Metabolites in small intestine (ileal) contents of mice monocolonized with Eggerthella lenta DSM 15644

Male germ-free C57BL/6J mice were colonized for two weeks with Eggerthella lenta DSM 15644, a sugar-nonfermenting human gut Actinobacterium, and their ileal contents were collected. Polar metabolites were profiled by hydrophilic interaction LC-MS in positive ion mode.

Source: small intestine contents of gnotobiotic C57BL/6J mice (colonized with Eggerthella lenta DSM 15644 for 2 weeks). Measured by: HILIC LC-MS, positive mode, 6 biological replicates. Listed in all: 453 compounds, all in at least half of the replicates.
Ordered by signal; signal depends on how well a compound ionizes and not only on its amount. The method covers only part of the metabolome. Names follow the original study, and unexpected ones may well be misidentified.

rank	metabolite	detected_in
1	Choline	6/6
2	Creatinine	6/6
3	Leucine	6/6
4	Betaine	6/6
5	Arginine	6/6
6	Creatine	6/6
7	Isoleucine	6/6
8	Lysine	6/6
9	LPC 16:0	6/6
10	Phenylalanine	6/6
11	Proline	6/6
12	Glutamic acid	6/6
13	LPC 18:1	6/6
14	Histidine	6/6
15	Methionine	6/6
16	LPC 18:0	6/6
17	Glutamine	6/6
18	Nicotinamide	6/6
19	LPC 18:2	6/6
20	Urea	6/6
21	Threonine	6/6
22	Alanine	6/6
23	Valine	6/6
24	Cytosine	6/6
25	Urocanic acid	6/6
26	4-Guanidinobutyric acid	6/6
27	Serine	6/6
28	N6,N6,N6-Trimethyllysine	6/6
29	Betaine aldehyde	6/6
30	Asparagine	6/6
31	N6,N6-Dimethyllysine	6/6
32	Tryptophan	6/6
33	LPE 18:0	6/6
34	LPE 18:1	6/6
35	N-Carboxyethyl-gamma-aminobutyric acid	6/6
36	Taurocholic acid	6/6
37	Guanine	6/6
38	9(10)-EpOME	6/6
39	Hypoxanthine	6/6
40	Dimethylarginine	6/6
41	Glycerophosphocholine	6/6
42	Carnitine	6/6
43	N2-Acetyllysine	6/6
44	LPE 16:0	6/6
45	Prolylglycine	6/6
46	Pro-Ala	6/6
47	N-Acetylhistidine	6/6
48	CAR 2:0	6/6
49	Methionine sulfoxide	6/6
50	Deoxyadenosine	6/6
51	Thiamine	6/6
52	Asp-Lys	6/6
53	1-Methylnicotinamide	6/6
54	Val-Lys	6/6
55	N6-Acetyllysine	6/6
56	Ile-Arg	6/6
57	Pro-Hyp	6/6
58	Leu-Pro	6/6
59	LPC 16:1	6/6
60	Ile-Ile	6/6
61	Tyrosine	6/6
62	Citrulline	6/6
63	Pantothenic acid	6/6
64	Genistein	6/6
65	Asp-Gly	6/6
66	Ornithine	6/6
67	Leu-Arg	6/6
68	Pelargonidin	6/6
69	Pro-Thr	6/6
70	gamma-Glutamylleucine	6/6
71	Ile-Lys	6/6
72	Thymine	6/6
73	1-Methylguanosine	6/6
74	Cyclo(His-Pro)	6/6
75	Ethanolamine	6/6
76	Tauroursodeoxycholic acid	6/6
77	5-Methylcytosine	6/6
78	Aspartic acid	6/6
79	LPC 20:1	6/6
80	Glycitein	6/6
81	Valyl-Valine	6/6
82	Lactose	6/6
83	Asp-Arg	6/6
84	Asp-Glu	6/6
85	Linoleoyl ethanolamide	6/6
86	LPC 22:6	6/6
87	Deoxyguanosine	6/6
88	Val-Arg	6/6
89	LPC 17:0	6/6
90	Asp-Ser	6/6
91	Gly-Lys	6/6
92	LPC 15:0	6/6
93	Deoxycarnitine	6/6
94	LPC 20:2	6/6
95	Val-Ile	6/6
96	3-Hydroxyoleylcarnitine	6/6
97	Asp-Ile	6/6
98	Hydroxyproline	6/6
99	7-Methylguanine	6/6
100	Leu-Lys	6/6
101	1-Methyladenosine	6/6
102	2'-Deoxycytidine	6/6
103	Histidyl-Alanine	6/6
104	N6-Methyllysine	6/6
105	Ile-Ile-Arg	6/6
106	Phe-Arg	6/6
107	Phe-Lys	6/6
108	Alanyl-lysine	6/6
109	N-Methylhistidine	6/6
110	Taurine	6/6
111	N-Monomethylarginine	6/6
112	gamma-Glutamylmethionine	6/6
113	Pro-Gln	6/6
114	Gly-Arg	6/6
115	His-Val	6/6
116	Ile-Pro	6/6
117	Arginyl-alanine	6/6
118	N2,N2-Dimethylguanosine	6/6
119	Inosine	6/6
120	gamma-Glu-epsilon-Lys	6/6
121	Gly-Val	6/6
122	Gly-Gly-Lys	6/6
123	Valyl-Threonine	6/6
124	Asp-Pro	6/6
125	Deoxyinosine	6/6
126	Pro-Val	6/6
127	Adenosine	6/6
128	Thr-Arg	6/6
129	Cystine	6/6
130	LPC 14:0	6/6
131	Lys-Thr	6/6
132	Ser-Lys	6/6
133	6''-O-Acetyldaidzin	6/6
134	His-Leu	6/6
135	Pro-Ser	6/6
136	His-Gln	6/6
137	Guanosine	6/6
138	PC 16:0_18:2	6/6
139	Arg-Leu	6/6
140	Thr-Val-Lys	6/6
141	His-Thr	6/6
142	Pro-Glu	6/6
143	Trigonelline	6/6
144	Asp-Asp	6/6
145	Asp-His	6/6
146	Pro-Pro	6/6
147	Pro-Arg	6/6
148	His-Ile	6/6
149	Lys-Val	6/6
150	Val-Glu	6/6
151	Val-Ser	6/6
152	S-Sulfocysteine	6/6
153	Asp-Leu-Lys	6/6
154	Ala-Leu	6/6
155	Nicotinamide riboside	6/6
156	Methylguanidine	6/6
157	Glucosamine	6/6
158	Gly-Pro-Ala	6/6
159	Palmitoyl ethanolamide	6/6
160	Thr-Ala	6/6
161	Gly-Ile-Lys	6/6
162	Val-His	6/6
163	gamma-Glutamylglutamic acid	6/6
164	Tyr-Arg	6/6
165	Leu-Ile-Lys	6/6
166	Gly-Pro-Lys	6/6
167	Nipecotic acid	6/6
168	Gly-His	6/6
169	His-Glu	6/6
170	MG 18:3	6/6
171	Ser-Val	6/6
172	Ser-Ala	6/6
173	Ala-Leu-Lys	6/6
174	Aminoadipic acid	6/6
175	Maltotriose	6/6
176	His-Ser	6/6
177	Asparaginyl-arginine	6/6
178	Pro-Lys	6/6
179	Leu-Phe	6/6
180	Arg-Phe	6/6
181	Asn-Phe-Lys	6/6
182	His-Gly	6/6
183	Cer 18:1;O2/18:0	6/6
184	Pyroglutamyl-Met	6/6
185	Ectoine	6/6
186	N-Methylglutamic acid	6/6
187	His-Met	6/6
188	5-Methyl-2'-deoxycytidine	6/6
189	Ala-Thr	6/6
190	Ile-Ile-Lys	6/6
191	Phe-Ala	6/6
192	Aspartylglycyllysine	6/6
193	Phe-Pro	6/6
194	Gln-Gln	6/6
195	Val-Leu-Lys	6/6
196	gamma-Glutamylglutamine	6/6
197	Phe-Ile	6/6
198	CAR 16:0	6/6
199	Thr-Pro-Lys	6/6
200	Ser-Leu-Lys	6/6
201	Melezitose	6/6
202	Thr-Thr	6/6
203	Arg-Glu	6/6
204	Gln-Ala	6/6
205	Stachydrine	6/6
206	Nicotinic acid	6/6
207	Gln-Lys	6/6
208	Ile-Ser	6/6
209	Alanyl-isoleucine	6/6
210	Arg-Val	6/6
211	Leu-Gln	6/6
212	LPC 19:0	6/6
213	Thr-Gly-Lys	6/6
214	Lys-Phe	6/6
215	His-Asn	6/6
216	Indole-6-carboxaldehyde	6/6
217	Spermine	6/6
218	Met-Lys	6/6
219	CAR 4:0	6/6
220	Lys-Ile	6/6
221	Asn-Ile-Lys	6/6
222	Ile-Gly-Lys	6/6
223	N6-(1-Iminoethyl)-lysine	6/6
224	Met-Ile	6/6
225	His-Lys	6/6
226	Ferulic acid methyl ester	6/6
227	Pyroglutamyl-valine	6/6
228	Gln-Leu-Lys	6/6
229	GABA	6/6
230	LPC O-16:1	6/6
231	Ala-Val-Lys	6/6
232	Glu-Leu	6/6
233	Leu-Ala-Lys	6/6
234	Ala-Ile-Lys	6/6
235	LPC 22:1	6/6
236	Thr-Val	6/6
237	Lys-Leu	6/6
238	Val-Ile-Lys	6/6
239	Phe-Leu	6/6
240	Phe-Val	6/6
241	Phytosphingosine	6/6
242	Leu-Glu	6/6
243	Pro-His	6/6
244	PC 18:2_18:2	6/6
245	Asparaginyl-Valine	6/6
246	Gln-Ile-Lys	6/6
247	Ser-Arg	6/6
248	Ala-Ala-Arg	6/6
249	Ile-Gln	6/6
250	Tyr-Lys	6/6
251	His-Tyr	6/6
252	PC O-16:0/4:1	6/6
253	S-Succinylcysteine	6/6
254	Ile-Val-Arg	6/6
255	CAR 18:2	6/6
256	Gly-Thr	6/6
257	4,6-Diamino-5-formamidopyrimidine	6/6
258	Gln-Thr	6/6
259	Gly-Glu-Arg	6/6
260	Ala-Asp-Lys	6/6
261	Gly-Leu-Lys	6/6
262	Cyclo(Asn-Pro)	6/6
263	Thymidine	6/6
264	Thr-Ile-Lys	6/6
265	CAR 5:0	6/6
266	Leu-Leu-Lys	6/6
267	Gly-Glu	6/6
268	N-Acetylornithine	6/6
269	Thr-Asp-Lys	6/6
270	Leu-His	6/6
271	Homocitrulline	6/6
272	Leu-Ala-Arg	6/6
273	Gln-Val	6/6
274	N-Methylthreonine	6/6
275	Asn-Pro-Lys	6/6
276	Pipecolic acid	6/6
277	Histamine	6/6
278	Ergothioneine	6/6
279	Tyr-Ile	6/6
280	Met-Gln	6/6
281	LPC 20:0	6/6
282	Adenine	6/6
283	Thr-Leu-Lys	6/6
284	Phe-Gln	6/6
285	Val-Gly-Lys	6/6
286	CAR 18:1	6/6
287	Gly-Ile-Arg	6/6
288	Leu-Pro-Lys	6/6
289	Met-Arg	6/6
290	Leu-Ile-Arg	6/6
291	Val-Val-Lys	6/6
292	Leu-Leu-Arg	6/6
293	Asn-Gly-Lys	6/6
294	Ser-Ile-Lys	6/6
295	CAR 14:0	6/6
296	5-(Galactosylhydroxy)-lysine	6/6
297	5'-Methylthioadenosine	6/6
298	Isocytosine	6/6
299	Ala-Phe	6/6
300	Sucrose	6/6
301	Thr-Gln	6/6
302	Ala-Gln	6/6
303	Ala-Leu-Arg	6/6
304	Ala-Ile-Arg	6/6
305	CAR 3:0	6/6
306	Gln-Arg	6/6
307	Ser-Gly	6/6
308	N-Acetylglutamine	6/6
309	Malonylcarnitine	6/6
310	Xanthine	6/6
311	Riboflavin	6/6
312	Phe-Thr	6/6
313	Leucyl-Tyrosine	6/6
314	Methionyl-Valine	6/6
315	His-Pro	6/6
316	Ile-His	6/6
317	Lys-Lys	6/6
318	pyroGlu-Pro	6/6
319	Val-Leu-Arg	6/6
320	Lys-Pro	6/6
321	Tyr-Glu	6/6
322	Valyl-Methionine	6/6
323	Trp-Ile	6/6
324	Ala-Gly-Lys	6/6
325	Leu-Trp	6/6
326	Glutaminyl-Glutamic acid	6/6
327	Ala-Pro-Arg	6/6
328	His-Asp	6/6
329	Tyr-Leu-Lys	6/6
330	TRH free acid	6/6
331	Galactosamine	6/6
332	Ser-Pro-Lys	6/6
333	Tyrosyl-Valine	6/6
334	Gly-Ala-Arg	6/6
335	Trp-Lys	6/6
336	Thr-Glu-Lys	6/6
337	Carnosine	6/6
338	N-Acetylmannosamine	6/6
339	Phe-Ile-Lys	6/6
340	Glutamyl-Alanine	6/6
341	Thr-Glu	6/6
342	Asn-Glu-Lys	6/6
343	Ser-Gly-Arg	6/6
344	Thr-Gly-Arg	6/6
345	Ser-Pro-Arg	6/6
346	N,N'-Diacetylchitobiose	6/6
347	Leu-Glu-Lys	6/6
348	Pyridoxamine	6/6
349	Arg-Lys	6/6
350	CAR 16:0;OH	6/6
351	His-Arg	6/6
352	LPC 24:1	6/6
353	Alanyl-Glutamic acid	6/6
354	Ala-Glu-Lys	6/6
355	Glycyl-Phenylalanine	6/6
356	Gly-Gln-Arg	6/6
357	Ser-His	6/6
358	CAR 4:0;OH	6/6
359	Ala-Glu-Arg	6/6
360	Asp-Gly-Arg	6/6
361	PC 16:0_20:5	6/6
362	Glycyl-proline	6/6
363	Isovitexin	6/6
364	Gly-Ser	6/6
365	Triethanolamine	6/6
366	Ala-Ala-Lys	6/6
367	Imidazoleacetic acid	6/6
368	5-Hydroxylysine	6/6
369	Ser-Ser	6/6
370	Demethoxycentaureidin 7-O-rutinoside	6/6
371	Phe-Gly	6/6
372	Glu-Leu-Lys	6/6
373	6-Biopterin	6/6
374	Glu-Thr	6/6
375	S-Adenosylmethionine	6/6
376	Daidzin	6/6
377	Thr-His	6/6
378	Asp-Asp-Lys	6/6
379	Gln-Ser	6/6
380	PC 18:1_18:1	6/6
381	TMAO	6/6
382	Glu-Gln	6/6
383	Sissotrin	6/6
384	Spinosine	6/6
385	4-Pyridoxic acid	6/6
386	2'-O-Methylcytidine	6/6
387	N-Acetylcarnosine	6/6
388	PC 16:0_22:6	6/6
389	Ile-Pro-Ile	6/6
390	Ser-Val-Lys	6/6
391	Gln-Glu-Lys	6/6
392	Phe-Ser	6/6
393	1-Acetylimidazole	6/6
394	Phenylacetylglutamine	6/6
395	5-Methylcytidine	6/6
396	Wogonoside	6/6
397	CAR 12:0	6/6
398	Val-Ala-Lys	6/6
399	Diosmin	6/6
400	Arginyl-proline	6/6
401	3-Methylcytidine	6/6
402	Ser-Gln	6/6
403	Valyl-tryptophan	6/6
404	Saccharopine	5/6
405	Phe-Glu-Arg	6/6
406	Pyridoxal	6/6
407	Xylobiose	6/6
408	Gln-Val-Lys	6/6
409	Leu-Met	6/6
410	Arg-Pro-Arg	6/6
411	Agmatine	6/6
412	Met-Gln-Lys	6/6
413	N-Acetylglucosamine	6/6
414	Uracil	6/6
415	Coproporphyrin III	6/6
416	Putrescine	6/6
417	Ile-Glu-Lys	6/6
418	Lys-Asp-Lys	6/6
419	Asp-Asp-Arg	6/6
420	Ala-Pro	6/6
421	Asn-Ser	6/6
422	Ala-Phe-Lys	6/6
423	Diethanolamine	6/6
424	Pro-Ala-Lys	6/6
425	7,8-Dihydrobiopterin	6/6
426	Vitexin	6/6
427	Cytidine	6/6
428	Thr-Ser-Lys	6/6
429	Galactotetraose	6/6
430	His-His	6/6
431	Gly-Asp-Arg	6/6
432	1-Methylhistamine	6/6
433	N2-Methylguanosine	6/6
434	4-Hydroxyquinoline	6/6
435	Tyr-Ser	6/6
436	Guanidinosuccinic acid	6/6
437	Met-Trp	6/6
438	Mannotriose	6/6
439	N-Acetyltryptophan	6/6
440	Anserine	6/6
441	Xanthosine	6/6
442	CAR 6:0	6/6
443	PC 18:1_14:0	6/6
444	Kynurenic acid	6/6
445	Lys-Pro-Lys	6/6
446	6-Methyladenosine	6/6
447	Lanthionine	6/6
448	Kaempferol 3-O-rutinoside	6/6
449	Pyridoxine	6/6
450	Phenylacetaldehyde	6/6
451	CAR 5:0;OH	5/6
452	CAR 10:0	6/6
453	N-Acetylcytidine	5/6

Amino acids, choline, betaine and lysophosphatidylcholines make up most of the signal. Taurocholic acid and tauroursodeoxycholic acid are conjugated bile acids detected in this segment.